# Predicted Zn-dependent peptidases (PP_5113) in Pseudomonas putida [Q88CR7]

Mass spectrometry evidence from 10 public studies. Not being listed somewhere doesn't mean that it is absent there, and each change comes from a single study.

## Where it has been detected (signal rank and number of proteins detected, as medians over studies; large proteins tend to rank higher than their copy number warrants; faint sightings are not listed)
cultured cells  rank 1300 of 2100 (9 studies, middle half 1200 to 1500)

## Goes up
Pseudomonas putida KT2440 CRISPRi strains engineered for isoprenol production | CRISPRi PP_0812+PP_0813+PP_4189 vs control strain | 2.5-fold (n=3)
Pseudomonas putida KT2440 CRISPRi strains engineered for isoprenol production | CRISPRi PP_0814+PP_0815+PP_1506 vs control strain | 1.6-fold (n=3)